**Danio rerio arl6ip5b (PRA1 family protein)**

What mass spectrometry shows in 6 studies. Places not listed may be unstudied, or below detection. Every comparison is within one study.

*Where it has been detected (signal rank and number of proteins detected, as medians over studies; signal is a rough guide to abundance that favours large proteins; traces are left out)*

• PAC2 cells	#920 of 6400 (1 study)
• atrium	#1300 of 5300 (1 study)
• eye	#1100 of 2700 (1 study)
• ventricle	#1600 of 5000 (1 study)
• sperm	#1700 of 4700 (1 study)
• liver	#1900 of 5200 (1 study)
• larval trunk	#3200 of 5700 (1 study)